CTHT_0014800 (V-SNARE coiled-coil homology domain-containing protein), Chaetomium thermophilum

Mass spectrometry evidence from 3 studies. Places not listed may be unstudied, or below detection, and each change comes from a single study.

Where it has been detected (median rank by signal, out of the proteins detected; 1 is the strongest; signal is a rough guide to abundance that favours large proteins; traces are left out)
* cultured cells | no. 1900 of 5000 (1 study)
* mycelium | no. 2000 of 3700 (1 study)

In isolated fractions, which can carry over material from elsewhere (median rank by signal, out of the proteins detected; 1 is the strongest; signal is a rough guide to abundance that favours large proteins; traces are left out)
* cultured cells, high-molecular-weight SEC fractions | no. 880 of 3000 (1 study)